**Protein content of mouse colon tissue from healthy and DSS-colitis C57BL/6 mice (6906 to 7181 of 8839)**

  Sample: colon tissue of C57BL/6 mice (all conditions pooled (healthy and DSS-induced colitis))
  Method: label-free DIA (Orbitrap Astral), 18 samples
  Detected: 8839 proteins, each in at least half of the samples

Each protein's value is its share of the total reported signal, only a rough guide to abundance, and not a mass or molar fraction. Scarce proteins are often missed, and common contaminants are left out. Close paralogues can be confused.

{"rank": 6906, "gene_name": "Tmem35a", "amount (ppm)": 7.7, "detected_in": "17/18"}
{"rank": 6907, "gene_name": "Pcsk2", "amount (ppm)": 7.7, "detected_in": "18/18"}
{"rank": 6908, "gene_name": "Gnaz", "amount (ppm)": 7.7, "detected_in": "18/18"}
{"rank": 6909, "gene_name": "Reps2", "amount (ppm)": 7.7, "detected_in": "18/18"}
{"rank": 6910, "gene_name": "Gdap2", "amount (ppm)": 7.7, "detected_in": "18/18"}
{"rank": 6911, "gene_name": "Slc24a3", "amount (ppm)": 7.7, "detected_in": "17/18"}
{"rank": 6912, "gene_name": "Ap5z1", "amount (ppm)": 7.6, "detected_in": "18/18"}
{"rank": 6913, "gene_name": "Nherf4", "amount (ppm)": 7.6, "detected_in": "18/18"}
{"rank": 6914, "gene_name": "Gcnt1", "amount (ppm)": 7.6, "detected_in": "18/18"}
{"rank": 6915, "gene_name": "Slc37a2", "amount (ppm)": 7.6, "detected_in": "18/18"}
{"rank": 6916, "gene_name": "Bicd2", "amount (ppm)": 7.6, "detected_in": "18/18"}
{"rank": 6917, "gene_name": "Chaf1b", "amount (ppm)": 7.6, "detected_in": "18/18"}
{"rank": 6918, "gene_name": "Zfand3", "amount (ppm)": 7.6, "detected_in": "18/18"}
{"rank": 6919, "gene_name": "Eif2ak3", "amount (ppm)": 7.6, "detected_in": "18/18"}
{"rank": 6920, "gene_name": "Fgr", "amount (ppm)": 7.6, "detected_in": "18/18"}
{"rank": 6921, "gene_name": "Frem2", "amount (ppm)": 7.6, "detected_in": "18/18"}
{"rank": 6922, "gene_name": "Bmpr2", "amount (ppm)": 7.6, "detected_in": "18/18"}
{"rank": 6923, "gene_name": "Parvg", "amount (ppm)": 7.6, "detected_in": "18/18"}
{"rank": 6924, "gene_name": "Itpkc", "amount (ppm)": 7.6, "detected_in": "18/18"}
{"rank": 6925, "gene_name": "Pik3ap1", "amount (ppm)": 7.6, "detected_in": "18/18"}
{"rank": 6926, "gene_name": "Ikzf3", "amount (ppm)": 7.6, "detected_in": "17/18"}
{"rank": 6927, "gene_name": "Flrt3", "amount (ppm)": 7.6, "detected_in": "18/18"}
{"rank": 6928, "gene_name": "Epg5", "amount (ppm)": 7.6, "detected_in": "18/18"}
{"rank": 6929, "gene_name": "Zfp36l1", "amount (ppm)": 7.6, "detected_in": "18/18"}
{"rank": 6930, "gene_name": "Atrnl1", "amount (ppm)": 7.6, "detected_in": "18/18"}
{"rank": 6931, "gene_name": "Ttpal", "amount (ppm)": 7.6, "detected_in": "18/18"}
{"rank": 6932, "gene_name": "Hmbox1", "amount (ppm)": 7.6, "detected_in": "18/18"}
{"rank": 6933, "gene_name": "Ctdspl2", "amount (ppm)": 7.6, "detected_in": "18/18"}
{"rank": 6934, "gene_name": "Foxo1", "amount (ppm)": 7.6, "detected_in": "16/18"}
{"rank": 6935, "gene_name": "Klhl22", "amount (ppm)": 7.6, "detected_in": "18/18"}
{"rank": 6936, "gene_name": "Rxrb", "amount (ppm)": 7.6, "detected_in": "18/18"}
{"rank": 6937, "gene_name": "Mast2", "amount (ppm)": 7.6, "detected_in": "18/18"}
{"rank": 6938, "gene_name": "Asxl2", "amount (ppm)": 7.6, "detected_in": "18/18"}
{"rank": 6939, "gene_name": "Eif2ak4", "amount (ppm)": 7.6, "detected_in": "18/18"}
{"rank": 6940, "gene_name": "Trim30a", "amount (ppm)": 7.6, "detected_in": "18/18"}
{"rank": 6941, "gene_name": "Alox5", "amount (ppm)": 7.6, "detected_in": "18/18"}
{"rank": 6942, "gene_name": "Stard7", "amount (ppm)": 7.6, "detected_in": "18/18"}
{"rank": 6943, "gene_name": "Chd2", "amount (ppm)": 7.6, "detected_in": "18/18"}
{"rank": 6944, "gene_name": "Tfe3", "amount (ppm)": 7.6, "detected_in": "16/18"}
{"rank": 6945, "gene_name": "Hps5", "amount (ppm)": 7.6, "detected_in": "18/18"}
{"rank": 6946, "gene_name": "Apba3", "amount (ppm)": 7.5, "detected_in": "17/18"}
{"rank": 6947, "gene_name": "Ankrd10", "amount (ppm)": 7.5, "detected_in": "18/18"}
{"rank": 6948, "gene_name": "Khdc4", "amount (ppm)": 7.5, "detected_in": "18/18"}
{"rank": 6949, "gene_name": "Tex2", "amount (ppm)": 7.5, "detected_in": "18/18"}
{"rank": 6950, "gene_name": "Slc25a42", "amount (ppm)": 7.5, "detected_in": "18/18"}
{"rank": 6951, "gene_name": "Spty2d1", "amount (ppm)": 7.5, "detected_in": "17/18"}
{"rank": 6952, "gene_name": "Mcub", "amount (ppm)": 7.5, "detected_in": "18/18"}
{"rank": 6953, "gene_name": "Ric8b", "amount (ppm)": 7.5, "detected_in": "18/18"}
{"rank": 6954, "gene_name": "Chmp7", "amount (ppm)": 7.5, "detected_in": "18/18"}
{"rank": 6955, "gene_name": "Atg2b", "amount (ppm)": 7.5, "detected_in": "18/18"}
{"rank": 6956, "gene_name": "Dennd1a", "amount (ppm)": 7.5, "detected_in": "18/18"}
{"rank": 6957, "gene_name": "Rnf141", "amount (ppm)": 7.5, "detected_in": "18/18"}
{"rank": 6958, "gene_name": "Rab40c", "amount (ppm)": 7.5, "detected_in": "18/18"}
{"rank": 6959, "gene_name": "Muc4", "amount (ppm)": 7.5, "detected_in": "18/18"}
{"rank": 6960, "gene_name": "Rasef", "amount (ppm)": 7.5, "detected_in": "18/18"}
{"rank": 6961, "gene_name": "Dtnb", "amount (ppm)": 7.5, "detected_in": "18/18"}
{"rank": 6962, "gene_name": "Gfod2", "amount (ppm)": 7.5, "detected_in": "18/18"}
{"rank": 6963, "gene_name": "Ppp1r13l", "amount (ppm)": 7.5, "detected_in": "15/18"}
{"rank": 6964, "gene_name": "Polr2m", "amount (ppm)": 7.5, "detected_in": "18/18"}
{"rank": 6965, "gene_name": "Tfcp2", "amount (ppm)": 7.5, "detected_in": "18/18"}
{"rank": 6966, "gene_name": "Josd2", "amount (ppm)": 7.5, "detected_in": "17/18"}
{"rank": 6967, "gene_name": "Mon1a", "amount (ppm)": 7.5, "detected_in": "18/18"}
{"rank": 6968, "gene_name": "Rnf25", "amount (ppm)": 7.5, "detected_in": "18/18"}
{"rank": 6969, "gene_name": "Dgkh", "amount (ppm)": 7.5, "detected_in": "18/18"}
{"rank": 6970, "gene_name": "Wwc1", "amount (ppm)": 7.5, "detected_in": "14/18"}
{"rank": 6971, "gene_name": "Lcp2", "amount (ppm)": 7.5, "detected_in": "18/18"}
{"rank": 6972, "gene_name": "Ccdc97", "amount (ppm)": 7.5, "detected_in": "18/18"}
{"rank": 6973, "gene_name": "Cnst", "amount (ppm)": 7.5, "detected_in": "18/18"}
{"rank": 6974, "gene_name": "Cyth4", "amount (ppm)": 7.5, "detected_in": "18/18"}
{"rank": 6975, "gene_name": "Mtss2", "amount (ppm)": 7.5, "detected_in": "18/18"}
{"rank": 6976, "gene_name": "Mzt1", "amount (ppm)": 7.5, "detected_in": "18/18"}
{"rank": 6977, "gene_name": "Arxes1", "amount (ppm)": 7.4, "detected_in": "18/18"}
{"rank": 6978, "gene_name": "Tmem106a", "amount (ppm)": 7.4, "detected_in": "16/18"}
{"rank": 6979, "gene_name": "Mtmr12", "amount (ppm)": 7.4, "detected_in": "18/18"}
{"rank": 6980, "gene_name": "Thsd4", "amount (ppm)": 7.4, "detected_in": "18/18"}
{"rank": 6981, "gene_name": "Plekhg3", "amount (ppm)": 7.4, "detected_in": "18/18"}
{"rank": 6982, "gene_name": "Slc2a13", "amount (ppm)": 7.4, "detected_in": "18/18"}
{"rank": 6983, "gene_name": "Mettl3", "amount (ppm)": 7.4, "detected_in": "18/18"}
{"rank": 6984, "gene_name": "Trim37", "amount (ppm)": 7.4, "detected_in": "15/18"}
{"rank": 6985, "gene_name": "Arhgap21", "amount (ppm)": 7.4, "detected_in": "18/18"}
{"rank": 6986, "gene_name": "Nrap", "amount (ppm)": 7.4, "detected_in": "17/18"}
{"rank": 6987, "gene_name": "Galc", "amount (ppm)": 7.4, "detected_in": "18/18"}
{"rank": 6988, "gene_name": "Fbxo7", "amount (ppm)": 7.4, "detected_in": "18/18"}
{"rank": 6989, "gene_name": "Znf592", "amount (ppm)": 7.4, "detected_in": "18/18"}
{"rank": 6990, "gene_name": "Fgf2", "amount (ppm)": 7.4, "detected_in": "18/18"}
{"rank": 6991, "gene_name": "Mtmr14", "amount (ppm)": 7.4, "detected_in": "18/18"}
{"rank": 6992, "gene_name": "Sgsm1", "amount (ppm)": 7.4, "detected_in": "18/18"}
{"rank": 6993, "gene_name": "Rex1bd", "amount (ppm)": 7.4, "detected_in": "18/18"}
{"rank": 6994, "gene_name": "Ptrh1", "amount (ppm)": 7.4, "detected_in": "18/18"}
{"rank": 6995, "gene_name": "Orc2", "amount (ppm)": 7.4, "detected_in": "18/18"}
{"rank": 6996, "gene_name": "P3h3", "amount (ppm)": 7.4, "detected_in": "18/18"}
{"rank": 6997, "gene_name": "Stat5a", "amount (ppm)": 7.4, "detected_in": "18/18"}
{"rank": 6998, "gene_name": "Stat4", "amount (ppm)": 7.4, "detected_in": "16/18"}
{"rank": 6999, "gene_name": "Hvcn1", "amount (ppm)": 7.4, "detected_in": "18/18"}
{"rank": 7000, "gene_name": "Tcp11l1", "amount (ppm)": 7.4, "detected_in": "18/18"}
{"rank": 7001, "gene_name": "Tpd52l1", "amount (ppm)": 7.4, "detected_in": "16/18"}
{"rank": 7002, "gene_name": "Ptprz1", "amount (ppm)": 7.4, "detected_in": "17/18"}
{"rank": 7003, "gene_name": "Pdrg1", "amount (ppm)": 7.4, "detected_in": "18/18"}
{"rank": 7004, "gene_name": "Slc6a9", "amount (ppm)": 7.4, "detected_in": "18/18"}
{"rank": 7005, "gene_name": "Cpb2", "amount (ppm)": 7.4, "detected_in": "18/18"}
{"rank": 7006, "gene_name": "Znhit2", "amount (ppm)": 7.4, "detected_in": "18/18"}
{"rank": 7007, "gene_name": "Cacul1", "amount (ppm)": 7.4, "detected_in": "18/18"}
{"rank": 7008, "gene_name": "Ube2s", "amount (ppm)": 7.4, "detected_in": "18/18"}
{"rank": 7009, "gene_name": "Napepld", "amount (ppm)": 7.3, "detected_in": "18/18"}
{"rank": 7010, "gene_name": "Tbpl1", "amount (ppm)": 7.3, "detected_in": "18/18"}
{"rank": 7011, "gene_name": "Irf2", "amount (ppm)": 7.3, "detected_in": "18/18"}
{"rank": 7012, "gene_name": "Gon7", "amount (ppm)": 7.3, "detected_in": "16/18"}
{"rank": 7013, "gene_name": "Krtcap3", "amount (ppm)": 7.3, "detected_in": "18/18"}
{"rank": 7014, "gene_name": "Whr1", "amount (ppm)": 7.3, "detected_in": "18/18"}
{"rank": 7015, "gene_name": "Fez2", "amount (ppm)": 7.3, "detected_in": "18/18"}
{"rank": 7016, "gene_name": "Wasf3", "amount (ppm)": 7.3, "detected_in": "16/18"}
{"rank": 7017, "gene_name": "Ang", "amount (ppm)": 7.3, "detected_in": "18/18"}
{"rank": 7018, "gene_name": "Znf830", "amount (ppm)": 7.3, "detected_in": "18/18"}
{"rank": 7019, "gene_name": "Tmem35b", "amount (ppm)": 7.3, "detected_in": "18/18"}
{"rank": 7020, "gene_name": "Noc2l", "amount (ppm)": 7.3, "detected_in": "18/18"}
{"rank": 7021, "gene_name": "Znf687", "amount (ppm)": 7.3, "detected_in": "18/18"}
{"rank": 7022, "gene_name": "Trim24", "amount (ppm)": 7.3, "detected_in": "18/18"}
{"rank": 7023, "gene_name": "Rapgef2", "amount (ppm)": 7.3, "detected_in": "18/18"}
{"rank": 7024, "gene_name": "Sft2d3", "amount (ppm)": 7.3, "detected_in": "18/18"}
{"rank": 7025, "gene_name": "Mup3", "amount (ppm)": 7.3, "detected_in": "14/18"}
{"rank": 7026, "gene_name": "Mmp3", "amount (ppm)": 7.3, "detected_in": "10/18"}
{"rank": 7027, "gene_name": "Phka1", "amount (ppm)": 7.2, "detected_in": "18/18"}
{"rank": 7028, "gene_name": "Gpatch11", "amount (ppm)": 7.2, "detected_in": "18/18"}
{"rank": 7029, "gene_name": "Ccnc", "amount (ppm)": 7.2, "detected_in": "18/18"}
{"rank": 7030, "gene_name": "Sult4a1", "amount (ppm)": 7.2, "detected_in": "18/18"}
{"rank": 7031, "gene_name": "Piezo1", "amount (ppm)": 7.2, "detected_in": "18/18"}
{"rank": 7032, "gene_name": "Ddx55", "amount (ppm)": 7.2, "detected_in": "18/18"}
{"rank": 7033, "gene_name": "Saraf", "amount (ppm)": 7.2, "detected_in": "18/18"}
{"rank": 7034, "gene_name": "Ric1", "amount (ppm)": 7.2, "detected_in": "18/18"}
{"rank": 7035, "gene_name": "Hpdl", "amount (ppm)": 7.2, "detected_in": "18/18"}
{"rank": 7036, "gene_name": "Mertk", "amount (ppm)": 7.2, "detected_in": "18/18"}
{"rank": 7037, "gene_name": "Tmem62", "amount (ppm)": 7.2, "detected_in": "18/18"}
{"rank": 7038, "gene_name": "Fkbp7", "amount (ppm)": 7.2, "detected_in": "18/18"}
{"rank": 7039, "gene_name": "Ube2j2", "amount (ppm)": 7.2, "detected_in": "18/18"}
{"rank": 7040, "gene_name": "Frs2", "amount (ppm)": 7.2, "detected_in": "17/18"}
{"rank": 7041, "gene_name": "Cyp2d26", "amount (ppm)": 7.2, "detected_in": "16/18"}
{"rank": 7042, "gene_name": "B3glct", "amount (ppm)": 7.2, "detected_in": "18/18"}
{"rank": 7043, "gene_name": "Znf428", "amount (ppm)": 7.2, "detected_in": "18/18"}
{"rank": 7044, "gene_name": "Suds3", "amount (ppm)": 7.2, "detected_in": "18/18"}
{"rank": 7045, "gene_name": "Fads3", "amount (ppm)": 7.2, "detected_in": "18/18"}
{"rank": 7046, "gene_name": "Gnl2", "amount (ppm)": 7.2, "detected_in": "18/18"}
{"rank": 7047, "gene_name": "Usp33", "amount (ppm)": 7.2, "detected_in": "18/18"}
{"rank": 7048, "gene_name": "Ptn", "amount (ppm)": 7.2, "detected_in": "17/18"}
{"rank": 7049, "gene_name": "Zfp91", "amount (ppm)": 7.2, "detected_in": "18/18"}
{"rank": 7050, "gene_name": "Sharpin", "amount (ppm)": 7.2, "detected_in": "18/18"}
{"rank": 7051, "gene_name": "Rassf7", "amount (ppm)": 7.2, "detected_in": "18/18"}
{"rank": 7052, "gene_name": "Amot", "amount (ppm)": 7.2, "detected_in": "16/18"}
{"rank": 7053, "gene_name": "Crbn", "amount (ppm)": 7.2, "detected_in": "18/18"}
{"rank": 7054, "gene_name": "Ppfia3", "amount (ppm)": 7.2, "detected_in": "16/18"}
{"rank": 7055, "gene_name": "Hs6st1", "amount (ppm)": 7.2, "detected_in": "16/18"}
{"rank": 7056, "gene_name": "Kdf1", "amount (ppm)": 7.2, "detected_in": "18/18"}
{"rank": 7057, "gene_name": "Ngfr", "amount (ppm)": 7.2, "detected_in": "18/18"}
{"rank": 7058, "gene_name": "Dffb", "amount (ppm)": 7.2, "detected_in": "18/18"}
{"rank": 7059, "gene_name": "Pmm1", "amount (ppm)": 7.2, "detected_in": "18/18"}
{"rank": 7060, "gene_name": "Atg9a", "amount (ppm)": 7.2, "detected_in": "18/18"}
{"rank": 7061, "gene_name": "Ssr2", "amount (ppm)": 7.2, "detected_in": "18/18"}
{"rank": 7062, "gene_name": "Slc36a1", "amount (ppm)": 7.1, "detected_in": "18/18"}
{"rank": 7063, "gene_name": "Nfya", "amount (ppm)": 7.1, "detected_in": "18/18"}
{"rank": 7064, "gene_name": "Ptcd1", "amount (ppm)": 7.1, "detected_in": "18/18"}
{"rank": 7065, "gene_name": "Usp34", "amount (ppm)": 7.1, "detected_in": "18/18"}
{"rank": 7066, "gene_name": "Ankrd46", "amount (ppm)": 7.1, "detected_in": "17/18"}
{"rank": 7067, "gene_name": "Angptl2", "amount (ppm)": 7.1, "detected_in": "18/18"}
{"rank": 7068, "gene_name": "Map2", "amount (ppm)": 7.1, "detected_in": "18/18"}
{"rank": 7069, "gene_name": "Rcan1", "amount (ppm)": 7.1, "detected_in": "15/18"}
{"rank": 7070, "gene_name": "Ldb1", "amount (ppm)": 7.1, "detected_in": "18/18"}
{"rank": 7071, "gene_name": "Mto1", "amount (ppm)": 7.1, "detected_in": "18/18"}
{"rank": 7072, "gene_name": "Apobr", "amount (ppm)": 7.1, "detected_in": "18/18"}
{"rank": 7073, "gene_name": "Sipa1l3", "amount (ppm)": 7.1, "detected_in": "18/18"}
{"rank": 7074, "gene_name": "Mtmr4", "amount (ppm)": 7.1, "detected_in": "18/18"}
{"rank": 7075, "gene_name": "Gnptg", "amount (ppm)": 7.1, "detected_in": "18/18"}
{"rank": 7076, "gene_name": "Lrrc19", "amount (ppm)": 7.1, "detected_in": "18/18"}
{"rank": 7077, "gene_name": "Fosl2", "amount (ppm)": 7.1, "detected_in": "18/18"}
{"rank": 7078, "gene_name": "Ndst1", "amount (ppm)": 7.1, "detected_in": "18/18"}
{"rank": 7079, "gene_name": "Ep300", "amount (ppm)": 7.1, "detected_in": "18/18"}
{"rank": 7080, "gene_name": "Ddx28", "amount (ppm)": 7.1, "detected_in": "18/18"}
{"rank": 7081, "gene_name": "Svs5", "amount (ppm)": 7.1, "detected_in": "12/18"}
{"rank": 7082, "gene_name": "Tmem176a", "amount (ppm)": 7.1, "detected_in": "18/18"}
{"rank": 7083, "gene_name": "Gba2", "amount (ppm)": 7.1, "detected_in": "18/18"}
{"rank": 7084, "gene_name": "Mapkap1", "amount (ppm)": 7.1, "detected_in": "18/18"}
{"rank": 7085, "gene_name": "Ganc", "amount (ppm)": 7.1, "detected_in": "18/18"}
{"rank": 7086, "gene_name": "Tsen15", "amount (ppm)": 7.1, "detected_in": "18/18"}
{"rank": 7087, "gene_name": "Evi2b", "amount (ppm)": 7.1, "detected_in": "18/18"}
{"rank": 7088, "gene_name": "Socs7", "amount (ppm)": 7.1, "detected_in": "14/18"}
{"rank": 7089, "gene_name": "Senp1", "amount (ppm)": 7.1, "detected_in": "18/18"}
{"rank": 7090, "gene_name": "Lox", "amount (ppm)": 7.1, "detected_in": "10/18"}
{"rank": 7091, "gene_name": "Ddhd2", "amount (ppm)": 7.1, "detected_in": "18/18"}
{"rank": 7092, "gene_name": "Pigm", "amount (ppm)": 7.1, "detected_in": "16/18"}
{"rank": 7093, "gene_name": "Traf2", "amount (ppm)": 7, "detected_in": "18/18"}
{"rank": 7094, "gene_name": "Lpin3", "amount (ppm)": 7, "detected_in": "18/18"}
{"rank": 7095, "gene_name": "Ighv1-61", "amount (ppm)": 7, "detected_in": "16/18"}
{"rank": 7096, "gene_name": "Tm6sf2", "amount (ppm)": 7, "detected_in": "13/18"}
{"rank": 7097, "gene_name": "Lrsam1", "amount (ppm)": 7, "detected_in": "18/18"}
{"rank": 7098, "gene_name": "Gse1", "amount (ppm)": 7, "detected_in": "18/18"}
{"rank": 7099, "gene_name": "Zcchc24", "amount (ppm)": 7, "detected_in": "16/18"}
{"rank": 7100, "gene_name": "Bfar", "amount (ppm)": 7, "detected_in": "18/18"}
{"rank": 7101, "gene_name": "Melk", "amount (ppm)": 7, "detected_in": "18/18"}
{"rank": 7102, "gene_name": "Maf1", "amount (ppm)": 7, "detected_in": "18/18"}
{"rank": 7103, "gene_name": "Znf511", "amount (ppm)": 7, "detected_in": "18/18"}
{"rank": 7104, "gene_name": "Nme6", "amount (ppm)": 7, "detected_in": "18/18"}
{"rank": 7105, "gene_name": "Nfatc1", "amount (ppm)": 7, "detected_in": "18/18"}
{"rank": 7106, "gene_name": "Anapc10", "amount (ppm)": 7, "detected_in": "18/18"}
{"rank": 7107, "gene_name": "Optn", "amount (ppm)": 7, "detected_in": "18/18"}
{"rank": 7108, "gene_name": "Pex26", "amount (ppm)": 7, "detected_in": "18/18"}
{"rank": 7109, "gene_name": "Matn4", "amount (ppm)": 7, "detected_in": "18/18"}
{"rank": 7110, "gene_name": "Mrpl52", "amount (ppm)": 7, "detected_in": "18/18"}
{"rank": 7111, "gene_name": "Brd7", "amount (ppm)": 7, "detected_in": "18/18"}
{"rank": 7112, "gene_name": "Gpr89", "amount (ppm)": 7, "detected_in": "18/18"}
{"rank": 7113, "gene_name": "Bcl2l2", "amount (ppm)": 7, "detected_in": "18/18"}
{"rank": 7114, "gene_name": "Pacsin3", "amount (ppm)": 7, "detected_in": "18/18"}
{"rank": 7115, "gene_name": "Vhl", "amount (ppm)": 7, "detected_in": "18/18"}
{"rank": 7116, "gene_name": "Adat3", "amount (ppm)": 7, "detected_in": "18/18"}
{"rank": 7117, "gene_name": "Cpn2", "amount (ppm)": 7, "detected_in": "18/18"}
{"rank": 7118, "gene_name": "Glt8d1", "amount (ppm)": 7, "detected_in": "18/18"}
{"rank": 7119, "gene_name": "Nsun6", "amount (ppm)": 7, "detected_in": "18/18"}
{"rank": 7120, "gene_name": "Vps13b", "amount (ppm)": 7, "detected_in": "18/18"}
{"rank": 7121, "gene_name": "Tor2a", "amount (ppm)": 7, "detected_in": "18/18"}
{"rank": 7122, "gene_name": "Atg4a", "amount (ppm)": 6.9, "detected_in": "18/18"}
{"rank": 7123, "gene_name": "Ip6k1", "amount (ppm)": 6.9, "detected_in": "18/18"}
{"rank": 7124, "gene_name": "Fra10ac1", "amount (ppm)": 6.9, "detected_in": "18/18"}
{"rank": 7125, "gene_name": "Med29", "amount (ppm)": 6.9, "detected_in": "18/18"}
{"rank": 7126, "gene_name": "Ubqln4", "amount (ppm)": 6.9, "detected_in": "18/18"}
{"rank": 7127, "gene_name": "Cyp39a1", "amount (ppm)": 6.9, "detected_in": "18/18"}
{"rank": 7128, "gene_name": "Mob3a", "amount (ppm)": 6.9, "detected_in": "18/18"}
{"rank": 7129, "gene_name": "Setdb1", "amount (ppm)": 6.9, "detected_in": "18/18"}
{"rank": 7130, "gene_name": "Med26", "amount (ppm)": 6.9, "detected_in": "16/18"}
{"rank": 7131, "gene_name": "Grem2", "amount (ppm)": 6.9, "detected_in": "18/18"}
{"rank": 7132, "gene_name": "Chrdl2", "amount (ppm)": 6.9, "detected_in": "14/18"}
{"rank": 7133, "gene_name": "Nos3", "amount (ppm)": 6.9, "detected_in": "18/18"}
{"rank": 7134, "gene_name": "Chst12", "amount (ppm)": 6.9, "detected_in": "18/18"}
{"rank": 7135, "gene_name": "Q9CWB7", "amount (ppm)": 6.9, "detected_in": "17/18"}
{"rank": 7136, "gene_name": "Hfe", "amount (ppm)": 6.9, "detected_in": "18/18"}
{"rank": 7137, "gene_name": "Zbtb33", "amount (ppm)": 6.9, "detected_in": "18/18"}
{"rank": 7138, "gene_name": "Q91WD4", "amount (ppm)": 6.9, "detected_in": "18/18"}
{"rank": 7139, "gene_name": "Dpp6", "amount (ppm)": 6.9, "detected_in": "17/18"}
{"rank": 7140, "gene_name": "Slc11a2", "amount (ppm)": 6.9, "detected_in": "18/18"}
{"rank": 7141, "gene_name": "Mtf2", "amount (ppm)": 6.9, "detected_in": "18/18"}
{"rank": 7142, "gene_name": "Tmco3", "amount (ppm)": 6.9, "detected_in": "18/18"}
{"rank": 7143, "gene_name": "Ap5b1", "amount (ppm)": 6.9, "detected_in": "18/18"}
{"rank": 7144, "gene_name": "Nom1", "amount (ppm)": 6.9, "detected_in": "18/18"}
{"rank": 7145, "gene_name": "Lrrn4", "amount (ppm)": 6.9, "detected_in": "18/18"}
{"rank": 7146, "gene_name": "Ebag9", "amount (ppm)": 6.9, "detected_in": "18/18"}
{"rank": 7147, "gene_name": "Gfra2", "amount (ppm)": 6.9, "detected_in": "18/18"}
{"rank": 7148, "gene_name": "Samd1", "amount (ppm)": 6.9, "detected_in": "18/18"}
{"rank": 7149, "gene_name": "Mocs2", "amount (ppm)": 6.9, "detected_in": "18/18"}
{"rank": 7150, "gene_name": "Atcay", "amount (ppm)": 6.9, "detected_in": "16/18"}
{"rank": 7151, "gene_name": "Slc35d1", "amount (ppm)": 6.9, "detected_in": "18/18"}
{"rank": 7152, "gene_name": "Snx13", "amount (ppm)": 6.9, "detected_in": "18/18"}
{"rank": 7153, "gene_name": "Brd8", "amount (ppm)": 6.9, "detected_in": "18/18"}
{"rank": 7154, "gene_name": "Ptpre", "amount (ppm)": 6.9, "detected_in": "18/18"}
{"rank": 7155, "gene_name": "Map4k4", "amount (ppm)": 6.8, "detected_in": "18/18"}
{"rank": 7156, "gene_name": "Rcor3", "amount (ppm)": 6.8, "detected_in": "18/18"}
{"rank": 7157, "gene_name": "Map3k5", "amount (ppm)": 6.8, "detected_in": "18/18"}
{"rank": 7158, "gene_name": "Fam174b", "amount (ppm)": 6.8, "detected_in": "17/18"}
{"rank": 7159, "gene_name": "Dnttip1", "amount (ppm)": 6.8, "detected_in": "18/18"}
{"rank": 7160, "gene_name": "Cpm", "amount (ppm)": 6.8, "detected_in": "18/18"}
{"rank": 7161, "gene_name": "Crabp1", "amount (ppm)": 6.8, "detected_in": "18/18"}
{"rank": 7162, "gene_name": "Dennd2b", "amount (ppm)": 6.8, "detected_in": "18/18"}
{"rank": 7163, "gene_name": "Ttc5", "amount (ppm)": 6.8, "detected_in": "18/18"}
{"rank": 7164, "gene_name": "Proc", "amount (ppm)": 6.8, "detected_in": "18/18"}
{"rank": 7165, "gene_name": "Slc12a6", "amount (ppm)": 6.8, "detected_in": "18/18"}
{"rank": 7166, "gene_name": "Sfswap", "amount (ppm)": 6.8, "detected_in": "18/18"}
{"rank": 7167, "gene_name": "Lacc1", "amount (ppm)": 6.8, "detected_in": "18/18"}
{"rank": 7168, "gene_name": "Tnrc6b", "amount (ppm)": 6.8, "detected_in": "18/18"}
{"rank": 7169, "gene_name": "Rnf128", "amount (ppm)": 6.8, "detected_in": "18/18"}
{"rank": 7170, "gene_name": "Smpx", "amount (ppm)": 6.8, "detected_in": "18/18"}
{"rank": 7171, "gene_name": "Ccnt2", "amount (ppm)": 6.8, "detected_in": "18/18"}
{"rank": 7172, "gene_name": "Avil", "amount (ppm)": 6.8, "detected_in": "18/18"}
{"rank": 7173, "gene_name": "Snx24", "amount (ppm)": 6.8, "detected_in": "18/18"}
{"rank": 7174, "gene_name": "Alkbh7", "amount (ppm)": 6.8, "detected_in": "18/18"}
{"rank": 7175, "gene_name": "Nfatc2ip", "amount (ppm)": 6.8, "detected_in": "18/18"}
{"rank": 7176, "gene_name": "Hps6", "amount (ppm)": 6.8, "detected_in": "18/18"}
{"rank": 7177, "gene_name": "Slc27a2", "amount (ppm)": 6.8, "detected_in": "18/18"}
{"rank": 7178, "gene_name": "Foxp4", "amount (ppm)": 6.8, "detected_in": "18/18"}
{"rank": 7179, "gene_name": "Tgfbr1", "amount (ppm)": 6.7, "detected_in": "18/18"}
{"rank": 7180, "gene_name": "Dhdds", "amount (ppm)": 6.7, "detected_in": "18/18"}
{"rank": 7181, "gene_name": "Sp3", "amount (ppm)": 6.7, "detected_in": "18/18"}